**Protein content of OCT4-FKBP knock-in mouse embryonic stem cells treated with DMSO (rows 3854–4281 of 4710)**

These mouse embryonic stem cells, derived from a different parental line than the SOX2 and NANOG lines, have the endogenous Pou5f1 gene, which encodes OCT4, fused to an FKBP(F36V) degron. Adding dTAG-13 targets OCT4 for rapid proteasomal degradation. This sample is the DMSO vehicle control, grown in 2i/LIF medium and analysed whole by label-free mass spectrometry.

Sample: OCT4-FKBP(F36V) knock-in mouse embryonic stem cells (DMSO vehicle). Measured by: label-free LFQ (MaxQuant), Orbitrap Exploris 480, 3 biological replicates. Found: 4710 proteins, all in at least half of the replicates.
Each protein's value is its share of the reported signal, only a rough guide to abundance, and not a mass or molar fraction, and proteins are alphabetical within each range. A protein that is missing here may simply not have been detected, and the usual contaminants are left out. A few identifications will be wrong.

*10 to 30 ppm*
* ATP-binding cassette sub-family B member 10, mitochondrial (Abcb10)
* Mitochondrial potassium channel ATP-binding subunit (Abcb8)
* Lysosomal cobalamin transporter ABCD4 (Abcd4)
* Palmitoyl-protein thioesterase ABHD10, mitochondrial (Abhd10)
* BRCA1-A complex subunit Abraxas 1 (Abraxas1)
* BRISC complex subunit Abraxas 2 (Abraxas2)
* Isobutyryl-CoA dehydrogenase, mitochondrial (Acad8)
* Acetyl-coenzyme A synthetase 2-like, mitochondrial (Acss1)
* Adenosine deaminase (Ada)
* Disintegrin and metalloproteinase domain-containing protein 10 (Adam10)
* Disintegrin and metalloproteinase domain-containing protein 17 (Adam17)
* Adhesion G protein-coupled receptor E5 (Adgre5)
* Zinc finger protein AEBP2 (Aebp2)
* Apoptosis-enhancing nuclease (Aen)
* Arf-GAP with GTPase, ANK repeat and PH domain-containing protein 3 (Agap3)
* Protein argonaute-1 (Ago1/Ago3)
* Putative adenosylhomocysteinase 3 (Ahcyl2)
* Activator of 90 kDa heat shock protein ATPase homolog 2 (Ahsa2)
* RAC-beta serine/threonine-protein kinase (Akt2)
* Aldehyde dehydrogenase family 3 member A2 (Aldh3a2)
* GDP-Man:Man(3)GlcNAc(2)-PP-Dol alpha-1,2-mannosyltransferase (Alg11)
* Centrosome-associated protein ALMS1 (Alms1)
* Anaphase-promoting complex subunit 11 (Anapc11)
* Ankyrin repeat and LEM domain-containing protein 2 (Ankle2)
* Ankyrin repeat domain-containing protein 10 (Ankrd10)
* Ankyrin repeat domain-containing protein 13A (Ankrd13a)
* AP-1 complex subunit mu-2 (Ap1m2)
* AP-3 complex subunit beta-2 (Ap3b2)
* Apoptotic protease-activating factor 1 (Apaf1)
* Rho GTPase-activating protein 32 (Arhgap32)
* Splicing regulator ARVCF (Arvcf)
* ATPase family AAA domain-containing protein 5 (Atad5)
* V-type proton ATPase subunit S1 (Atp6ap1)
* Cell death regulator Aven (Aven)
* Beta-1,4-N-acetylgalactosaminyltransferase 3 (B4galnt3)
* BAG family molecular chaperone regulator 5 (Bag5)
* Bromodomain adjacent to zinc finger domain protein 2B (Baz2b)
* B-cell receptor-associated protein 29 (Bcap29)
* B-cell lymphoma/leukemia 10 (Bcl10)
* BCLAF1 and THRAP3 family member 3 (Bclaf3)
* BET1-like protein (Bet1l)
* Biliverdin reductase A (Blvra)
* BLOC-1-related complex subunit 7 (Borcs7)
* Breast cancer type 2 susceptibility protein homolog (Brca2)
* Breast cancer metastasis-suppressor 1-like protein (Brms1l)
* BRO1 domain-containing protein BROX (Brox)
* Bromodomain and PHD finger-containing protein 3 (Brpf3)
* Bromodomain and WD repeat-containing protein 1 (Brwd1)
* BUD13 homolog (Bud13)
* Carbonic anhydrase 13 (Ca13)
* Cell adhesion molecule 1 (Cadm1)
* Caspase-9 (Casp9)
* Protein CBFA2T2 (Cbfa2t2)
* Coiled-coil domain-containing protein 160 (Ccdc160)
* Coiled-coil domain-containing protein 174 (Ccdc174)
* Thyroid transcription factor 1-associated protein 26 (Ccdc59)
* Centrosomal protein CCDC61 (Ccdc61)
* Coiled-coil domain-containing protein 85C (Ccdc85c)
* Cyclin-K (Ccnk)
* CD81 antigen (Cd81)
* Cyclin-dependent kinase 2-associated protein 1 (Cdk2ap1/Cdk2ap2)
* Cyclin-dependent kinase inhibitor 1B (Cdkn1b)
* DNA replication factor Cdt1 (Cdt1)
* Chromodomain Y-like protein (Cdyl)
* Protein CEBPZOS (Cebpzos)
* Centrosomal protein of 57 kDa (Cep57)
* Choline/ethanolaminephosphotransferase 1 (Cept1)
* Ceramide synthase 5 (Cers5)
* Ceramide transfer protein (Cert1)
* Cilia- and flagella-associated protein 298 (Cfap298)
* Rab proteins geranylgeranyltransferase component A 1 (Chm)
* Chromosome transmission fidelity protein 8 homolog (Chtf8)
* CLK4-associating serine/arginine rich protein (Clasrp)
* Chloride channel CLIC-like protein 1 (Clcc1)
* CCR4-NOT transcription complex subunit 4 (Cnot4)
* Conserved oligomeric Golgi complex subunit 3 (Cog3)
* Conserved oligomeric Golgi complex subunit 8 (Cog8)
* Cytochrome c oxidase assembly protein COX20, mitochondrial (Cox20)
* Cytochrome c oxidase subunit 7A2-like, mitochondrial (Cox7a2l)
* Cellular retinoic acid-binding protein 1 (Crabp1)
* CUE domain-containing protein 2 (Cuedc2)
* Protein CASP (Cux1)
* Coxsackievirus and adenovirus receptor homolog (Cxadr)
* Disabled homolog 2-interacting protein (Dab2ip)
* Serine/threonine-protein kinase DCLK2 (Dclk2)
* Dynactin subunit 3 (Dctn3)
* DCN1-like protein 1 (Dcun1d1)
* ATP-dependent DNA helicase DDX11 (Ddx11)
* ATP-dependent RNA helicase DDX4 (Ddx4)
* Differentially expressed in FDCP 6 (Def6)
* DENN domain-containing protein 4C (Dennd4c)
* Trans-1,2-dihydrobenzene-1,2-diol dehydrogenase (Dhdh)
* Dehydrogenase/reductase SDR family member 13 (Dhrs13)
* Probable ATP-dependent RNA helicase DHX40 (Dhx40)
* Protein diaphanous homolog 2 (Diaph2)
* Disco-interacting protein 2 homolog B (Dip2b)
* Dedicator of cytokinesis protein 11 (Dock11)
* Protein DPCD (Dpcd)
* Diphthine--ammonia ligase (Dph6)
* Dipeptidyl peptidase 2 (Dpp7)
* Kinetochore-associated protein DSN1 homolog (Dsn1)
* Denticleless protein homolog (Dtl)
* Dystrobrevin beta (Dtnb)
* Dual specificity protein phosphatase 12 (Dusp12)
* EEF1A lysine methyltransferase 1 (Eef1akmt1)
* Etoposide-induced protein 2.4 (Ei24)
* EGF domain-specific O-linked N-acetylglucosamine transferase (Eogt)
* Ephrin type-A receptor 4 (Epha4)
* Ephrin type-B receptor 3 (Ephb3)
* Epoxide hydrolase 1 (Ephx1)
* DNA repair endonuclease XPF (Ercc4)
* Endoplasmic reticulum metallopeptidase 1 (Ermp1)
* Splicing factor ESS-2 homolog (Ess2)
* Transcription factor ETV6 (Etv6)
* Exocyst complex component 7 (Exoc7)
* Protein FAM76A (Fam76a)
* FERM, ARHGEF and pleckstrin domain-containing protein 1 (Farp1)
* F-box/LRR-repeat protein 19 (Fbxl19)
* F-box only protein 30 (Fbxo30)
* F-box only protein 5 (Fbxo5)
* FYVE, RhoGEF and PH domain-containing protein 1 (Fgd1)
* FH1/FH2 domain-containing protein 1 (Fhod1)
* Peptidyl-prolyl cis-trans isomerase FKBP2 (Fkbp2)
* FAD-dependent oxidoreductase domain-containing protein 1 (Foxred1)
* Protein FRA10AC1 homolog (Fra10ac1)
* GA-binding protein subunit beta-1 (Gabpb1)
* Glutamyl-tRNA(Gln) amidotransferase subunit B, mitochondrial (Gatb)
* Glucocorticoid modulatory element-binding protein 1 (Gmeb1)
* N-acetylglucosamine-6-sulfatase (Gns)
* Golgin subfamily A member 7 (Golga7)
* Protein GOLM2 (Golm2)
* GON-4-like protein (Gon4l)
* Golgi-associated PDZ and coiled-coil motif-containing protein (Gopc)
* GPALPP motifs-containing protein 1 (Gpalpp1)
* Vasculin (Gpbp1)
* Glypican-4 (Gpc4)
* G-protein coupled receptor-associated sorting protein 1 (Gprasp1)
* G protein pathway suppressor 2 (Gps2)
* Glutathione peroxidase 2 (Gpx2)
* G protein-coupled receptor kinase 6 (Grk6)
* Growth hormone-regulated TBC protein 1 (Grtp1)
* Gelsolin (Gsn)
* General transcription factor IIH subunit 1 (Gtf2h1)
* General transcription factor IIH subunit 4 (Gtf2h4)
* GDNF-inducible zinc finger protein 1 (Gzf1)
* HEAT repeat-containing protein 5B (Heatr5b)
* Protein HGH1 homolog (Hgh1)
* 3-hydroxy-3-methylglutaryl-coenzyme A reductase (Hmgcr)
* Hippocalcin-like protein 1 (Hpcal1)
* 4-hydroxyphenylpyruvate dioxygenase-like protein (Hpdl)
* Homologous recombination OB-fold protein (Hrob)
* Estradiol 17-beta-dehydrogenase 11 (Hsd17b11)
* Inactive hydroxysteroid dehydrogenase-like protein 1 (Hsdl1)
* Huntingtin (Htt)
* Intercellular adhesion molecule 1 (Icam1)
* Little elongation complex subunit 1 (Ice1)
* Interferon-related developmental regulator 1 (Ifrd1)
* Inhibitor of growth protein 1 (Ing1)
* Inhibitor of growth protein 2 (Ing2)
* Chromatin-remodeling ATPase INO80 (Ino80)
* KICSTOR complex protein ITFG2 (Itfg2)
* Integrin alpha-3 (Itga3)
* Integrin alpha-V (Itgav)
* Inositol 1,4,5-trisphosphate-gated calcium channel ITPR3 (Itpr3)
* Protein Jade-3 (Jade3)
* Janus kinase and microtubule-interacting protein 1 (Jakmip1)
* Bifunctional arginine demethylase and lysyl-hydroxylase JMJD6 (Jmjd6)
* KN motif and ankyrin repeat domain-containing protein 3 (Kank3)
* Lysine-specific demethylase 4A (Kdm4a)
* Lysine-specific demethylase 6A (Kdm6a)
* Kelch-like ECH-associated protein 1 (Keap1)
* Kinesin-like protein KIF1B (Kif1b)
* DNA/RNA-binding protein KIN17 (Kin)
* Kinesin light chain 2 (Klc2)
* Kinesin light chain 4 (Klc4)
* Histone-lysine N-methyltransferase 2D (Kmt2d)
* Histone-lysine N-methyltransferase KMT5C (Kmt5c)
* Protein KTI12 homolog (Kti12)
* L-2-hydroxyglutarate dehydrogenase, mitochondrial (L2hgdh)
* Laminin subunit alpha-5 (Lama5)
* LEM domain-containing protein 2 (Lemd2)
* Leukocyte receptor cluster member 8 homolog (Leng8)
* Lipoyl synthase, mitochondrial (Lias)
* LIM domain kinase 2 (Limk2)
* Serine/threonine-protein kinase LMTK2 (Lmtk2)
* Leucine-rich repeat and calponin homology domain-containing protein 4 (Lrch4)
* Leucine-rich repeat-containing protein 15 (Lrrc15)
* Protein LSM14 homolog B (Lsm14b)
* E3 ubiquitin-protein transferase MAEA (Maea)
* Mannosyl-oligosaccharide 1,2-alpha-mannosidase IB (Man1a2)
* Dual specificity mitogen-activated protein kinase kinase 6 (Map2k6)
* MAP7 domain-containing protein 1 (Map7d1)
* Protein MCM10 homolog (Mcm10)
* DNA helicase MCM8 (Mcm8)
* Calcium uniporter protein, mitochondrial (Mcu)
* Methyl-CpG-binding protein 2 (Mecp2)
* Mediator of RNA polymerase II transcription subunit 15 (Med15)
* Mediator of RNA polymerase II transcription subunit 16 (Med16)
* Mediator of RNA polymerase II transcription subunit 23 (Med23)
* Mediator of RNA polymerase II transcription subunit 7 (Med7)
* Menin (Men1)
* eEF1A lysine and N-terminal methyltransferase (Mettl13)
* N(6)-adenosine-methyltransferase non-catalytic subunit METTL14 (Mettl14)
* tRNA N(3)-cytidine methyltransferase METTL6 (Mettl6)
* Alpha-1,6-mannosyl-glycoprotein 2-beta-N-acetylglucosaminyltransferase (Mgat2)
* Mitochondrial dynamics protein MID51 (Mief1)
* Muskelin (Mkln1)
* Meiotic nuclear division protein 1 homolog (Mnd1)
* Max-binding protein MNT (Mnt)
* MOB kinase activator 2 (Mob2)
* MOB-like protein phocein (Mob4)
* Protein MON2 homolog (Mon2)
* Motile sperm domain-containing protein 2 (Mospd2)
* rRNA methyltransferase 3, mitochondrial (Mrm3)
* Large ribosomal subunit protein uL10m (Mrpl10)
* Large ribosomal subunit protein bL32m (Mrpl32)
* Small ribosomal subunit protein uS17m (Mrps17)
* Ribosome-recycling factor, mitochondrial (Mrrf)
* Myocardin-related transcription factor B (Mrtfb)
* Microtubule cross-linking factor 1 (Mtcl1)
* Mitochondrial ribosome-associated GTPase 1 (Mtg1)
* Methylenetetrahydrofolate reductase (NADPH) (Mthfr)
* Translation initiation factor IF-3, mitochondrial (Mtif3)
* NEDD4-binding protein 2-like 2 (N4bp2l2)
* Condensin-2 complex subunit D3 (Ncapd3)
* NCK-interacting protein with SH3 domain (Nckipsd)
* Nuclear receptor coactivator 3 (Ncoa3)
* Nuclear distribution protein nudE homolog 1 (Nde1)
* Protein arginine methyltransferase NDUFAF7, mitochondrial (Ndufaf7)
* NADH dehydrogenase [ubiquinone] 1 beta subcomplex subunit 7 (Ndufb7)
* Serine/threonine-protein kinase Nek3 (Nek3)
* Deaminated glutathione amidase (Nit1)
* NF-kappa-B-repressing factor (Nkrf)
* Nicotinamide/nicotinic acid mononucleotide adenylyltransferase 1 (Nmnat1)
* NAD(P) transhydrogenase, mitochondrial (Nnt)
* Death domain-containing membrane protein NRADD (Nradd)
* GTPase NRas (Nras)
* Histone-lysine N-methyltransferase NSD2 (Nsd2)
* 5-cytosine rRNA methyltransferase NSUN4 (Nsun4)
* 5'-nucleotidase domain-containing protein 1 (Nt5dc1)
* Iron-sulfur cluster transfer protein NUBPL (Nubpl)
* Uridine diphosphate glucose pyrophosphatase NUDT14 (Nudt14)
* Nucleoredoxin (Nxn)
* Outer dense fiber protein 2 (Odf2)
* OTU domain-containing protein 5 (Otud5)
* Protein-arginine deiminase type-2 (Padi2)
* Serine/threonine-protein kinase PAK 1 (Pak1)
* Presenilin-associated rhomboid-like protein, mitochondrial (Parl)
* PAS domain-containing serine/threonine-protein kinase (Pask)
* Programmed cell death protein 2 (Pdcd2)
* 3-phosphoinositide-dependent protein kinase 1 (Pdpk1)
* Chronophin (Pdxp)
* Peroxisomal ATPase PEX1 (Pex1)
* Peroxisomal membrane protein PEX13 (Pex13)
* Peroxisomal membrane protein PEX16 (Pex16)
* Phagosome assembly factor 1 (Phaf1)
* PHD finger protein 20 (Phf20)
* PHD finger protein 23 (Phf23)
* Phosphatidylinositol 4-kinase alpha (Pi4ka)
* Phosphatidylinositol 3-kinase regulatory subunit alpha (Pik3r1)
* 1-phosphatidylinositol 3-phosphate 5-kinase (Pikfyve)
* Type 2 phosphatidylinositol 4,5-bisphosphate 4-phosphatase (Pip4p2)
* 85/88 kDa calcium-independent phospholipase A2 (Pla2g6)
* Putative phospholipase B-like 2 (Plbd2)
* 1-phosphatidylinositol 4,5-bisphosphate phosphodiesterase delta-3 (Plcd3)
* 1-phosphatidylinositol 4,5-bisphosphate phosphodiesterase gamma-2 (Plcg2)
* Pleckstrin homology domain-containing family G member 3 (Plekhg3)
* Pleckstrin homology domain-containing family G member 5 (Plekhg5)
* Mismatch repair endonuclease PMS2 (Pms2)
* Arginine/serine-rich protein PNISR (Pnisr)
* Patatin-like phospholipase domain-containing protein 6 (Pnpla6)
* DNA-directed RNA polymerase I subunit RPA43 (Polr1f)
* Liprin-beta-1 (Ppfibp1)
* Protein phosphatase 1 regulatory subunit 12C (Ppp1r12c)
* Protein phosphatase 1 regulatory subunit 21 (Ppp1r21)
* Neurabin-2 (Ppp1r9b)
* Serine/threonine-protein phosphatase 4 regulatory subunit 3B (Ppp4r3b)
* Serine/threonine-protein phosphatase 6 regulatory subunit 1 (Ppp6r1)
* Protein kinase C delta type (Prkcd)
* DNA-dependent protein kinase catalytic subunit (Prkdc)
* Prolyl-tRNA synthetase associated domain-containing protein 1 (Prorsd1)
* Proline-rich protein 12 (Prr12)
* Proteasome assembly chaperone 3 (Psmg3)
* Tyrosine-protein phosphatase non-receptor type 12 (Ptpn12)
* Uncharacterized protein C3orf38 homolog (Q3TTL0)
* UPF0690 protein C1orf52 homolog (Q9CWU4)
* Protein Njmu-R1 (Q9CYI0)
* R3H and coiled-coil domain-containing protein 1 (R3hcc1)
* Rab11 family-interacting protein 5 (Rab11fip5)
* Ras-related protein Rab-23 (Rab23)
* Ras-related protein Rab-34 (Rab34)
* Rab5 GDP/GTP exchange factor (Rabgef1)
* Rab-like protein 6 (Rabl6)
* DNA repair and recombination protein RAD54B (Rad54b)
* Ran-binding protein 9 (Ranbp9)
* RanBP-type and C3HC4-type zinc finger-containing protein 1 (Rbck1)
* RNA-binding motif protein, X-linked 2 (Rbmx2)
* Transcription factor p65 (Rela)
* RELT-like protein 1 (Rell1)
* RE1-silencing transcription factor (Rest)
* Rapamycin-insensitive companion of mTOR (Rictor)
* RecQ-mediated genome instability protein 1 (Rmi1)
* E3 ubiquitin-protein ligase RNF126 (Rnf126)
* E3 ubiquitin-protein ligase RNF25 (Rnf25)
* Protein XRP2 (Rp2)
* Ribosomal protein S6 kinase alpha-3 (Rps6ka3)
* Lysine-specific demethylase 9 (Rsbn1)
* NAD(P)H oxidoreductase RTN4IP1, mitochondrial (Rtn4ip1)
* Retinoic acid receptor RXR-beta (Rxrb)
* Sterile alpha motif domain-containing protein 1 (Samd1)
* Sec1 family domain-containing protein 2 (Scfd2)
* SEC14-like protein 1 (Sec14l1)
* Selenoprotein S (Selenos)
* N-lysine methyltransferase SETD6 (Setd6)
* Leucine-rich repeat protein SHOC-2 (Shoc2)
* Protein SHQ1 homolog (Shq1)
* Choline transporter-like protein 1 (Slc44a1)
* Sodium bicarbonate cotransporter 3 (Slc4a7)
* Sodium- and chloride-dependent creatine transporter 1 (Slc6a8)
* Sarcolemmal membrane-associated protein (Slmap)
* Mothers against decapentaplegic homolog 1 (Smad1)
* SWI/SNF-related matrix-associated actin-dependent regulator of chromatin subfamily A-like protein 1 (Smarcal1)
* SWI/SNF complex subunit SMARCC2 (Smarcc2)
* Snurportin-1 (Snupn)
* Sorting nexin-9 (Snx9)
* Sorbitol dehydrogenase (Sord)
* Sperm-associated antigen 5 (Spag5)
* C-Jun-amino-terminal kinase-interacting protein 4 (Spag9)
* Spastin (Spast)
* Kunitz-type protease inhibitor 1 (Spint1)
* Kunitz-type protease inhibitor 2 (Spint2)
* Splicing regulatory glutamine/lysine-rich protein 1 (Srek1)
* Sorcin (Sri)
* Sulfiredoxin-1 (Srxn1)
* Serine/threonine-protein kinase 26 (Stk26)
* Striatin-3 (Strn3)
* Extracellular sulfatase Sulf-2 (Sulf2)
* Formylglycine-generating enzyme (Sumf1)
* SUN domain-containing protein 2 (Sun2)
* Tyrosine-protein kinase SYK (Syk)
* Transforming acidic coiled-coil-containing protein 1 (Tacc1)
* Transcriptional adapter 3 (Tada3)
* TATA box-binding protein-associated factor RNA polymerase I subunit A (Taf1a)
* Transport and Golgi organization protein 6 homolog (Tango6)
* Serine/threonine-protein kinase TAO2 (Taok2)
* Tax1-binding protein 1 homolog (Tax1bp1)
* TBC1 domain family member 10A (Tbc1d10a)
* TBC1 domain family member 23 (Tbc1d23)
* TBC1 domain family member 31 (Tbc1d31)
* Tubulin-specific chaperone cofactor E-like protein (Tbcel)
* Serine/threonine-protein kinase TBK1 (Tbk1)
* TATA-box-binding protein (Tbp/Tbpl2)
* Transcription factor E2-alpha (Tcf3)
* Transcription factor 7-like 1 (Tcf7l1)
* Tudor domain-containing protein 3 (Tdrd3)
* Telomeric repeat-binding factor 2-interacting protein 1 (Terf2ip)
* Homeobox protein TGIF1 (Tgif1)
* Trimethylguanosine synthase (Tgs1)
* tRNA (32-2'-O)-methyltransferase regulator THADA (Thada)
* Protein THEM6 (Them6)
* Treslin (Ticrr)
* Mitochondrial import inner membrane translocase subunit Tim10 (Timm10)
* Tight junction-associated protein 1 (Tjap1)
* Transmembrane 9 superfamily member 1 (Tm9sf1)
* Transmembrane protein 120A (Tmem120a)
* Transmembrane protein 126A (Tmem126a)
* Transmembrane protein 201 (Tmem201)
* Cell cycle control protein 50A (Tmem30a)
* Protein O-mannosyl-transferase TMTC3 (Tmtc3)
* TNFAIP3-interacting protein 1 (Tnip1)
* Torsin-1A-interacting protein 1 (Tor1aip1)
* Cellular tumor antigen p53 (Tp53)
* Tumor protein D53 (Tpd52l1)
* Tropomyosin beta chain (Tpm2)
* Trafficking protein particle complex subunit 4 (Trappc4)
* E3 ubiquitin-protein ligase TRIM35 (Trim35)
* Tripartite motif-containing protein 59 (Trim59)
* Activating signal cointegrator 1 (Trip4)
* tRNA methyltransferase 10 homolog A (Trmt10a)
* tRNA-splicing endonuclease subunit Sen54 (Tsen54)
* U5 small nuclear ribonucleoprotein TSSC4 (Tssc4)
* Transcription termination factor 1 (Ttf1)
* Dual specificity protein kinase TTK (Ttk)
* Gamma-tubulin complex component 3 (Tubgcp3)
* Gamma-tubulin complex component 4 (Tubgcp4)
* S-adenosyl-L-methionine-dependent tRNA 4-demethylwyosine synthase TYW1 (Tyw1)
* Ubiquitin-conjugating enzyme E2 T (Ube2t)
* Ubiquinol-cytochrome c reductase complex assembly factor 2 (Uqcc2)
* Upstream stimulatory factor 2 (Usf2)
* Ubiquitin carboxyl-terminal hydrolase 3 (Usp3)
* Ubiquitin carboxyl-terminal hydrolase 34 (Usp34)
* Ubiquitin carboxyl-terminal hydrolase 37 (Usp37)
* von Hippel-Lindau disease tumor suppressor (Vhl)
* Spermatogenesis-defective protein 39 homolog (Vipas39)
* Vacuolar protein sorting-associated protein 28 homolog (Vps28)
* Vacuolar protein sorting-associated protein 33B (Vps33b)
* Vacuolar protein sorting-associated protein 37A (Vps37a)
* Vacuolar protein sorting-associated protein 51 homolog (Vps51)
* Serine/threonine-protein kinase VRK2 (Vrk2)
* von Willebrand factor A domain-containing protein 5A (Vwa5a)
* WW domain-containing adapter protein with coiled-coil (Wac)
* WASH complex subunit 3 (Washc3)
* WD repeat-containing protein 37 (Wdr37)
* WD repeat-containing protein 55 (Wdr55)
* WD repeat-containing protein 62 (Wdr62)
* WD repeat domain-containing protein 83 (Wdr83)
* Exportin-6 (Xpo6)
* 5'-3' exoribonuclease 1 (Xrn1)
* YEATS domain-containing protein 4 (Yeats4)
* Protein YIF1A (Yif1a)
* Zinc finger FYVE domain-containing protein 26 (Zfyve26)
* Zinc finger protein 143 (Znf143)
* Zinc finger protein 24 (Znf24)
* Zinc finger protein 263 (Znf263)
* Zinc finger protein 318 (Znf318)
* DBIRD complex subunit ZNF326 (Znf326)
* Zinc finger protein 346 (Znf346)
* Zinc finger protein 385A (Znf385a)
* E3 SUMO-protein ligase ZNF451 (Znf451)
* Zinc finger protein 516 (Znf516)
* Zinc finger protein 518B (Znf518b)
* Zinc finger protein 740 (Znf740)
* Zinc finger protein 830 (Znf830)
* E3 ubiquitin-protein ligase ZNRF2 (Znrf2)
* DNA annealing helicase and endonuclease ZRANB3 (Zranb3)
* U2 small nuclear ribonucleoprotein auxiliary factor 35 kDa subunit-related protein 2 (Zrsr2)
* Zinc finger and SCAN domain-containing protein 21 (Zscan21)
* Zinc finger and SCAN domain-containing protein 26 (Zscan26)